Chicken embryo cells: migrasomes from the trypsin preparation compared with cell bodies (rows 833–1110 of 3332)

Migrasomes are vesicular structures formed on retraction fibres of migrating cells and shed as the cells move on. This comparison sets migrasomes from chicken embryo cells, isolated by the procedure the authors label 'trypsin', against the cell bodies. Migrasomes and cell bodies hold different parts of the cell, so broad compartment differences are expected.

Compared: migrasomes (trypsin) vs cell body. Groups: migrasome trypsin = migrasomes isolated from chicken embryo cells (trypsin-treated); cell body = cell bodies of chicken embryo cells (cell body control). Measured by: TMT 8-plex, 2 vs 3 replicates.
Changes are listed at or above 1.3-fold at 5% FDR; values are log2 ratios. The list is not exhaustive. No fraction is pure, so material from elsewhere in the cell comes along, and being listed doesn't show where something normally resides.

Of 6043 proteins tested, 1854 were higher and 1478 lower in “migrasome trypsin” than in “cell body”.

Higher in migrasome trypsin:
  MINPP1 – 2,3-bisphosphoglycerate 3-phosphatase — +1.4, 2/2 agree
  ALDH3A2 – Aldehyde dehydrogenase — +1.4, 2/2 agree
  HEXA – Beta-N-acetylhexosaminidase — +1.4, 2/2 agree
  ABCC1 – Multidrug resistance-associated protein 1 — +1.4, 2/2 agree
  OLFML2B – Olfactomedin-like domain-containing protein — +1.4, 2/2 agree
  ADAM10 – Disintegrin and metalloproteinase domain-containing protein 10 — +1.4, 2/2 agree
  RHOQ – Uncharacterized protein — +1.4, 2/2 agree
  FBN3 – Uncharacterized protein — +1.4, 2/2 agree
  HGSNAT – DUF5009 domain-containing protein — +1.4, 2/2 agree
  SPPL2A – Uncharacterized protein — +1.4, 2/2 agree
  GALNT11 – Polypeptide N-acetylgalactosaminyltransferase — +1.4, 2/2 agree
  PYCR1 – Pyrroline-5-carboxylate reductase — +1.4, 2/2 agree
  MAN2A1 – Alpha-mannosidase — +1.4, 2/2 agree
  A0A3Q2U1X8 – Microsomal signal peptidase 25 kDa subunit — +1.4, 2/2 agree
  ATP2B4 – Calcium-transporting ATPase — +1.4, 2/2 agree
  FREM1 – C-type lectin domain-containing protein — +1.4, 2/2 agree
  PXYLP1 – Uncharacterized protein — +1.4, 2/2 agree
  DPAGT1 – GlcNAc-1-P transferase — +1.4, 2/2 agree
  P4HA3 – Fe2OG dioxygenase domain-containing protein — +1.4, 2/2 agree
  GALNT7 – Polypeptide N-acetylgalactosaminyltransferase — +1.4, 2/2 agree
  NID1 – Uncharacterized protein — +1.4, 2/2 agree
  GNS – N-acetylglucosamine-6-sulfatase — +1.4, 2/2 agree
  NAGA – Alpha-N-acetylgalactosaminidase — +1.4, 2/2 agree
  E1BTA1 – GPI ethanolamine phosphate transferase 3 — +1.4, 2/2 agree
  MMRN1 – Uncharacterized protein — +1.4, 2/2 agree
  RARS2 – Arginyl-tRNA synthetase — +1.4, 2/2 agree
  FAM3D – ILEI domain-containing protein — +1.4, 2/2 agree
  A0A1D5PR96 – RAP2B, member of RAS oncogene family — +1.4, 2/2 agree
  ERP44 – Thioredoxin domain-containing protein — +1.4, 2/2 agree
  MMP2 – 72 kDa type IV collagenase — +1.4, 2/2 agree
  NDUFS8 – Complex I-23kD — +1.4, 2/2 agree
  TMEM38B – Uncharacterized protein — +1.4, 2/2 agree
  AEBP1 – F5/8 type C domain-containing protein — +1.3, 2/2 agree
  LOC107049545 – Cytochrome c oxidase polypeptide Vb — +1.3, 2/2 agree
  CLN5 – Uncharacterized protein — +1.3, 2/2 agree
  GXYLT1 – Glucoside xylosyltransferase 1 — +1.3, 2/2 agree
  EMC8 – MPN domain-containing protein — +1.3, 2/2 agree
  FLOT2 – Flotillin — +1.3, 2/2 agree
  NCSTN – Nicastrin — +1.3, 2/2 agree
  TOR2A – Uncharacterized protein — +1.3, 2/2 agree
  ROR2 – Receptor tyrosine kinase-like orphan receptor 2 — +1.3, 2/2 agree
  PRKCB – Protein kinase C — +1.3, 2/2 agree
  SDHB – Succinate dehydrogenase [ubiquinone] iron-sulfur subunit, mitochondrial — +1.3, 2/2 agree
  GNG2 – Guanine nucleotide-binding protein subunit gamma — +1.3, 2/2 agree
  EMC2 – ER membrane protein complex subunit 2 — +1.3, 2/2 agree
  OGFOD3 – Fe2OG dioxygenase domain-containing protein — +1.3, 2/2 agree
  CMSS1 – Uncharacterized protein — +1.3, 2/2 agree
  ST7 – Suppressor of tumorigenicity 7 protein homolog — +1.3, 2/2 agree
  A0A1L1RV18 – Microsomal signal peptidase 25 kDa subunit — +1.3, 2/2 agree
  CLCC1 – Chloride channel CLIC-like protein 1 — +1.3, 2/2 agree
  EDNRB – Endothelin receptor non-selective type — +1.3, 2/2 agree
  MRRFP1 – RRF domain-containing protein — +1.3, 2/2 agree
  NDUFA9 – Epimerase domain-containing protein — +1.3, 2/2 agree
  CACNA2D2 – VWFA domain-containing protein — +1.3, 2/2 agree
  GLB1 – Beta-galactosidase — +1.3, 2/2 agree
  ECH1 – Uncharacterized protein — +1.3, 2/2 agree
  GLMP – Uncharacterized protein — +1.3, 2/2 agree
  DHRS7B – Uncharacterized protein — +1.3, 2/2 agree
  LMAN2 – L-type lectin-like domain-containing protein — +1.3, 2/2 agree
  SEL1L – Fibronectin type-II domain-containing protein — +1.3, 2/2 agree
  ACAA1 – Uncharacterized protein — +1.3, 2/2 agree
  NDUFC2 – NADH dehydrogenase [ubiquinone] 1 subunit C2 — +1.3, 2/2 agree
  AMACR – Uncharacterized protein — +1.3, 2/2 agree
  PLA2R1 – Uncharacterized protein — +1.3, 2/2 agree
  VKORC1L1 – Vitamin-K-epoxide reductase (warfarin-sensitive) — +1.3, 2/2 agree
  FGFRL1 – Fibroblast growth factor receptor-like 1 — +1.3, 2/2 agree
  TOR3A – AAA domain-containing protein — +1.3, 2/2 agree
  FZD7 – Frizzled-7 — +1.3, 2/2 agree
  NT5E – Ecto-5'-nucleotidase — +1.3, 2/2 agree
  COX7A2L – Uncharacterized protein — +1.3, 2/2 agree
  KIAA2013 – Uncharacterized protein — +1.3, 2/2 agree
  LNPEP – Uncharacterized protein — +1.3, 2/2 agree
  CD9 – Tetraspanin — +1.3, 2/2 agree
  RARRES2 – Chemerin — +1.3, 2/2 agree
  A0A1L1S0P6 – C-type lectin domain-containing protein — +1.3, 2/2 agree
  SUCLG2 – Succinate--CoA ligase — +1.3, 2/2 agree
  TCN2 – DUF4430 domain-containing protein — +1.3, 2/2 agree
  RPL34 – 60S ribosomal protein L34 — +1.3, 2/2 agree
  PC – Lipoyl-binding domain-containing protein — +1.3, 2/2 agree
  TYSND1 – Peroxisomal leader peptide-processing protease — +1.3, 2/2 agree
  ATP5L – ATP synthase subunit — +1.3, 2/2 agree
  PDGFRB – Receptor protein-tyrosine kinase — +1.3, 2/2 agree
  PCYOX1L – Prenylcys_lyase domain-containing protein — +1.3, 2/2 agree
  SNTA1 – Uncharacterized protein — +1.3, 2/2 agree
  METTL24 – Methyltranfer_dom domain-containing protein — +1.3, 2/2 agree
  ATP5J – ATP synthase-coupling factor 6, mitochondrial — +1.3, 2/2 agree
  PDK3 – Protein-serine/threonine kinase — +1.3, 2/2 agree
  NDUFS3 – Complex I-30kD — +1.3, 2/2 agree
  SLC16A1 – Monocarboxylate transporter 1 — +1.3, 2/2 agree
  PTPRD – Protein-tyrosine-phosphatase — +1.3, 2/2 agree
  Galphai3 – G protein alpha subunit — +1.3, 2/2 agree
  GC – Gc-globulin — +1.3, 2/2 agree
  EOGT – EGF domain-specific O-linked N-acetylglucosamine transferase — +1.3, 2/2 agree
  EPHX1 – Epoxide hydrolase — +1.3, 2/2 agree
  ABCA1 – Uncharacterized protein — +1.3, 2/2 agree
  PIGN – GPI ethanolamine phosphate transferase 1 — +1.3, 2/2 agree
  MRPL1 – Uncharacterized protein — +1.3, 2/2 agree
  FUT11 – GDP-fucose protein O-fucosyltransferase 4 — +1.3, 2/2 agree
  ANO5 – Anoctamin — +1.3, 2/2 agree
  PPM1K – PPM-type phosphatase domain-containing protein — +1.3, 2/2 agree
  WLS – Protein wntless homolog — +1.3, 2/2 agree
  GNG5 – Guanine nucleotide-binding protein subunit gamma — +1.3, 2/2 agree
  SEC11C – Signal peptidase complex catalytic subunit SEC11 — +1.3, 2/2 agree
  GLCE – Heparosan-N-sulfate-glucuronate 5-epimerase — +1.3, 2/2 agree
  CHDH – Choline dehydrogenase — +1.3, 2/2 agree
  DLGAP5 – Uncharacterized protein — +1.3, 2/2 agree
  TRPV2 – ANK_REP_REGION domain-containing protein — +1.3, 2/2 agree
  GPR180 – GpcrRhopsn4 domain-containing protein — +1.3, 2/2 agree
  LOC107054982 – Transket_pyr domain-containing protein — +1.3, 2/2 agree
  ABCB6 – Uncharacterized protein — +1.3, 2/2 agree
  IKBIP – Uncharacterized protein — +1.3, 2/2 agree
  GOT2 – Aspartate aminotransferase — +1.3, 2/2 agree
  GNAO1 – Uncharacterized protein — +1.3, 2/2 agree
  FARP1 – FERM, ARHGEF and pleckstrin domain-containing protein 1 — +1.3, 2/2 agree
  CKI – Beta-1,4-galactosyltransferase — +1.3, 2/2 agree
  UGGT1 – Uncharacterized protein — +1.3, 2/2 agree
  A0A1D5PFE0 – Collagen type XXVI alpha 1 chain — +1.3, 2/2 agree
  SDF2 – Uncharacterized protein — +1.3, 2/2 agree
  HEXB – Beta-hexosaminidase — +1.3, 2/2 agree
  SPON1 – Spondin-1 — +1.3, 2/2 agree
  MT-CO2 – Cytochrome c oxidase subunit 2 — +1.3, 2/2 agree
  GJA5 – Gap junction protein — +1.3, 2/2 agree
  PPT1 – Palmitoyl-protein hydrolase 1 — +1.3, 2/2 agree
  UNC5B – Netrin receptor UNC5 — +1.3, 2/2 agree
  VANGL1 – Vang-like protein — +1.3, 2/2 agree
  MAN1C1 – alpha-1,2-Mannosidase — +1.3, 2/2 agree
  LYVE1 – Link domain-containing protein — +1.3, 2/2 agree
  EPCAM – Epithelial cell adhesion molecule — +1.3, 2/2 agree
  TMEM259 – Uncharacterized protein — +1.3, 2/2 agree
  PLXND1 – Sema domain-containing protein — +1.3, 2/2 agree
  SORCS2 – PKD domain-containing protein — +1.3, 2/2 agree
  TMEM175 – Endosomal/lysosomal proton channel TMEM175 — +1.3, 2/2 agree
  MRPS31 – 28S ribosomal protein S31, mitochondrial — +1.3, 2/2 agree
  PIGB – Mannosyltransferase — +1.3, 2/2 agree
  ECI2 – ACB domain-containing protein — +1.3, 2/2 agree
  IVD – Butyryl-CoA dehydrogenase — +1.3, 2/2 agree
  OSTM1 – Uncharacterized protein — +1.3, 2/2 agree
  GNA13 – Uncharacterized protein — +1.3, 2/2 agree
  IDUA – Uncharacterized protein — +1.3, 2/2 agree

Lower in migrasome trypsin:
  ZC3H15 – Zinc finger CCCH domain-containing protein 15 — -1.1, 2/2 agree
  NUFIP2 – Uncharacterized protein — -1.1, 2/2 agree
  FBP1 – Fructose-bisphosphatase — -1.1, 2/2 agree
  MIF – Macrophage migration inhibitory factor — -1.1, 2/2 agree
  BUD31 – Protein BUD31 homolog — -1.1, 2/2 agree
  RPRD1B – Cell-cycle related and expression-elevated protein in tumor — -1.1, 2/2 agree
  RBM8A – RNA-binding protein 8A — -1.1, 2/2 agree
  UBTF – Uncharacterized protein — -1.1, 2/2 agree
  NUP58 – Uncharacterized protein — -1.1, 2/2 agree
  MAD1L1 – Uncharacterized protein — -1.1, 2/2 agree
  CPSF2 – Cleavage and polyadenylation specificity factor subunit 2 — -1.1, 2/2 agree
  VAPB – MSP domain-containing protein — -1.1, 2/2 agree
  XRN2 – 5'-3' exoribonuclease 2 — -1.1, 2/2 agree
  API5 – Apoptosis inhibitor 5 — -1.1, 2/2 agree
  A0A1D5NV31 – RRM domain-containing protein — -1.1, 2/2 agree
  AVL9 – UDENN domain-containing protein — -1.1, 2/2 agree
  A0A3Q2UEQ5 – Fission, mitochondrial 1 — -1.1, 2/2 agree
  ZNF207 – Uncharacterized protein — -1.1, 2/2 agree
  A0A1D5P2Q6 – Sphingosine-1-phosphate phosphatase 1 — -1.1, 2/2 agree
  SULT1B1 – Sulfotransferase 1B1 — -1.1, 2/2 agree
  ATRX – ATP-dependent helicase ATRX — -1.1, 2/2 agree
  NUP62 – Nsp1_C domain-containing protein — -1.1, 2/2 agree
  MAFK – Transcription factor MafK — -1.1, 2/2 agree
  SF3A1 – Uncharacterized protein — -1.1, 2/2 agree
  LUC7L3 – Uncharacterized protein — -1.1, 2/2 agree
  POU2F1 – POU domain, class 2, transcription factor 1 — -1.1, 2/2 agree
  LOC112531384 – AAA_lid_3 domain-containing protein — -1.1, 2/2 agree
  PPIG – PPIase cyclophilin-type domain-containing protein — -1.1, 2/2 agree
  ANXA8L1 – Annexin — -1.1, 2/2 agree
  LUC7L2 – Uncharacterized protein — -1.1, 2/2 agree
  U2AF1 – U2snRNP auxiliary factor small subunit — -1.1, 2/2 agree
  WDR12 – Ribosome biogenesis protein WDR12 — -1.1, 2/2 agree
  RAE1 – Rae1 protein homolog — -1.1, 2/2 agree
  HIP1R – Uncharacterized protein — -1.1, 2/2 agree
  VRK1 – Protein kinase domain-containing protein — -1.1, 2/2 agree
  SCRN1 – Uncharacterized protein — -1.1, 2/2 agree
  OSBPL2 – Oxysterol-binding protein — -1.1, 2/2 agree
  ACTL6A – Uncharacterized protein — -1.1, 2/2 agree
  ENGASE – Cytosolic endo-beta-N-acetylglucosaminidase — -1.1, 2/2 agree
  TMA16 – Translation machinery-associated protein 16 — -1.1, 2/2 agree
  NECAP2 – DUF1681 domain-containing protein — -1.1, 2/2 agree
  BRD7 – Bromodomain-containing protein 7 — -1.1, 2/2 agree
  SMU1 – WD40 repeat-containing protein SMU1 — -1.1, 2/2 agree
  TCERG1 – Uncharacterized protein — -1.1, 2/2 agree
  ACOT11 – Uncharacterized protein — -1.1, 2/2 agree
  UBE2N – UBC core domain-containing protein — -1.1, 2/2 agree
  SAP130 – Histone deacetylase complex subunit SAP130 — -1.1, 2/2 agree
  AIM1L – Uncharacterized protein — -1.1, 2/2 agree
  PARP3 – Protein mono-ADP-ribosyltransferase PARP3 — -1.1, 2/2 agree
  PPIE – Peptidyl-prolyl cis-trans isomerase E — -1.1, 2/2 agree
  SMARCD2 – SWIB domain-containing protein — -1.1, 2/2 agree
  SSB – Uncharacterized protein — -1.1, 2/2 agree
  BAAT – Uncharacterized protein — -1.1, 2/2 agree
  PCYT2 – Uncharacterized protein — -1.1, 2/2 agree
  PUM1 – Pumilio homolog 1 — -1.1, 2/2 agree
  GIGYF2 – GYF domain-containing protein — -1.1, 2/2 agree
  YY2 – Uncharacterized protein — -1.1, 2/2 agree
  LSM4 – U6 snRNA-associated Sm-like protein LSm4 — -1.1, 2/2 agree
  PROSER2 – Uncharacterized protein — -1.1, 2/2 agree
  C9orf142 – Uncharacterized protein — -1.1, 2/2 agree
  DCPS — -1.1, 2/2 agree
  BRD4 – Uncharacterized protein — -1.1, 2/2 agree
  CNN3 – Calponin — -1.1, 2/2 agree
  RBM33 – RRM domain-containing protein — -1.1, 2/2 agree
  MLF2 – Uncharacterized protein — -1.1, 2/2 agree
  WDR43 – WD_REPEATS_REGION domain-containing protein — -1.1, 2/2 agree
  TRA2B – Transformer-2 beta — -1.0, 2/2 agree
  ARFGAP2 – Arf-GAP domain-containing protein — -1.0, 2/2 agree
  RBM3 – RRM domain-containing protein — -1.0, 2/2 agree
  CCDC43 – Coiled-coil domain-containing protein 43 — -1.0, 2/2 agree
  TMF1 – TMF_TATA_bd domain-containing protein — -1.0, 2/2 agree
  EXFABP – Extracellular fatty acid-binding protein — -1.0, 2/2 agree
  LZIC – Protein LZIC — -1.0, 2/2 agree
  AAGAB – Uncharacterized protein — -1.0, 2/2 agree
  UBE2L3 – UBC core domain-containing protein — -1.0, 2/2 agree
  PDXK – Pyridoxal kinase — -1.0, 2/2 agree
  NUMA1 – Uncharacterized protein — -1.0, 2/2 agree
  IWS1 – TFIIS N-terminal domain-containing protein — -1.0, 2/2 agree
  HTATSF1 – Uncharacterized protein — -1.0, 2/2 agree
  RFLNB – Uncharacterized protein — -1.0, 2/2 agree
  EIF4B – RRM domain-containing protein — -1.0, 2/2 agree
  LOC100857637 – Uncharacterized protein — -1.0, 2/2 agree
  CZH18ORF32 – Uncharacterized protein — -1.0, 2/2 agree
  A0A3Q2UHT5 – S-AdoMet_synt_C domain-containing protein — -1.0, 2/2 agree
  FTSJ3 – pre-rRNA 2'-O-ribose RNA methyltransferase FTSJ3 — -1.0, 2/2 agree
  DBI – Acyl-CoA-binding protein — -1.0, 2/2 agree
  MAP2K3 – Protein kinase domain-containing protein — -1.0, 2/2 agree
  KTN1 – Kinectin — -1.0, 2/2 agree
  UTP14A – Uncharacterized protein — -1.0, 2/2 agree
  EHMT1 – Uncharacterized protein — -1.0, 2/2 agree
  ZNF598 – RING-type E3 ubiquitin transferase — -1.0, 2/2 agree
  SRSF10 – RRM domain-containing protein — -1.0, 2/2 agree
  CBLB – E3 ubiquitin-protein ligase CBL — -1.0, 2/2 agree
  UBE2D3 – UBC core domain-containing protein — -1.0, 2/2 agree
  NFKB2 – Nuclear factor NF-kappa-B p100 subunit — -1.0, 2/2 agree
  DDX21 – RNA helicase — -1.0, 2/2 agree
  HNRNPUL1 – B30.2/SPRY domain-containing protein — -1.0, 2/2 agree
  MICAL2 – F-actin monooxygenase — -1.0, 2/2 agree
  LOC395611 – Glutathione transferase — -1.0, 2/2 agree
  PMM2 – Phosphomannomutase — -1.0, 2/2 agree
  PHF3 – Uncharacterized protein — -1.0, 2/2 agree
  THOC2 – THO complex subunit 2 — -1.0, 2/2 agree
  PTBP3 – Uncharacterized protein — -1.0, 2/2 agree
  UPP1 – Uridine phosphorylase — -1.0, 2/2 agree
  CRYL1 – Uncharacterized protein — -1.0, 2/2 agree
  LDHA – L-lactate dehydrogenase — -1.0, 2/2 agree
  TCF25 – Uncharacterized protein — -1.0, 2/2 agree
  RNF185 – E3 ubiquitin-protein ligase RNF185 — -1.0, 2/2 agree
  A0A1D5P5W8 – Uncharacterized protein — -1.0, 2/2 agree
  TKTL1 – TRANSKETOLASE_1 domain-containing protein — -1.0, 2/2 agree
  MAT2B – Methionine adenosyltransferase 2 subunit beta — -1.0, 2/2 agree
  RRP9 – WD_REPEATS_REGION domain-containing protein — -1.0, 2/2 agree
  H2A-IX – Histone H2A.J — -1.0, 2/2 agree
  SDC1 – Syndecan — -1.0, 2/2 agree
  EPN3 – ENTH domain-containing protein — -1.0, 2/2 agree
  PRRC2C – BAT2_N domain-containing protein — -1.0, 2/2 agree
  PSME3 – Proteasome activator complex subunit 3 — -1.0, 2/2 agree
  C4HXorf56 – STING ER exit protein — -1.0, 2/2 agree
  TLK2 – Protein kinase domain-containing protein — -1.0, 2/2 agree
  SAE1 – SUMO1 activating enzyme subunit 1 — -1.0, 2/2 agree
  UBE2I – SUMO-conjugating enzyme UBC9 — -1.0, 2/2 agree
  ZNF706 – Zinc finger protein 706 — -1.0, 2/2 agree
  NEDD8 — -1.0, 2/2 agree
  PHF6 – Uncharacterized protein — -1.0, 2/2 agree
  LOC424740 – Uncharacterized protein — -1.0, 2/2 agree
  GGT2 – Uncharacterized protein — -1.0, 2/2 agree
  RBM47 – RNA-binding motif protein 47 — -1.0, 2/2 agree
  CUL4A – CULLIN_2 domain-containing protein — -1.0, 2/2 agree
  A0A3Q2UFU4 – Uncharacterized protein — -1.0, 2/2 agree
  UBAP2L – UBA domain-containing protein — -1.0, 2/2 agree
  GLYR1 – Glyoxylate reductase 1 homolog — -1.0, 2/2 agree
  LOC107050177 – CBFD_NFYB_HMF domain-containing protein — -1.0, 2/2 agree
  CDC73 – Parafibromin — -1.0, 2/2 agree
  BCAP31 – Endoplasmic reticulum transmembrane protein — -1.0, 2/2 agree
  FA2H – Fatty acid 2-hydroxylase — -1.0, 2/2 agree
  PGM3 – Phosphoacetylglucosamine mutase — -1.0, 2/2 agree
  PSAT1 – Phosphoserine aminotransferase — -1.0, 2/2 agree
  MTA1 – Uncharacterized protein — -1.0, 2/2 agree
  USP36 – USP domain-containing protein — -1.0, 2/2 agree